## GRN, Granulin precursor, Sus scrofa

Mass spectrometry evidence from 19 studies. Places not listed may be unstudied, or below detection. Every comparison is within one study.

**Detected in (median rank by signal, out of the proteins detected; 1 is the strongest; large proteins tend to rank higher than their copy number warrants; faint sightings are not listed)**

  granulosa cells — no. 780 of 4300 (1 study)
  glomerulus — no. 590 of 1400 (1 study)
  liver — no. 1200 of 5600 (1 study)
  airway leukocytes — no. 880 of 2400 (1 study)
  ileum — no. 1300 of 3300 (1 study)
  distal colon — no. 1400 of 3200 (1 study)
  lung — no. 1900 of 6100 (1 study)
  anterior pituitary cells — no. 2100 of 6400 (1 study)
  pancreas — no. 2200 of 6500 (2 studies, 1300 to 3100)
  lung lower lobe — no. 1600 of 3200 (1 study)
  lung — no. 2000 of 4600 (1 study)
  lung upper lobe — no. 1600 of 2900 (1 study)
  pancreatic ductal organoids — no. 2800 of 8300 (1 study)
  pituitary gland — no. 4100 of 6400 (1 study)

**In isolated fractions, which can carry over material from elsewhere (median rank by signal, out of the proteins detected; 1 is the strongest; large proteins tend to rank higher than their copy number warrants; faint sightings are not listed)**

  blood plasma, depleted of abundant proteins — no. 250 of 1100 (1 study)
  seminal plasma, extracellular vesicles — no. 350 of 1700 (3 studies, 77 to 350)

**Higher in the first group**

  abdominal sepsis with early APRV vs sham laparotomy — blood plasma of female Yorkshire pigs depleted of abundant proteins, 36 h into the experiment — 1.7x (n=4)
  Duchenne muscular dystrophy model (DMD exon 52 deletion) vs wild type — skeletal muscle (tibialis cranialis) of 3.5-month-old pigs — 2.1x (n=3)

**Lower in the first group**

  6 months vs 0 months old, large-body Lijiang pigs — longissimus dorsi muscle of large-body Lijiang pigs — 1.7x (n=3)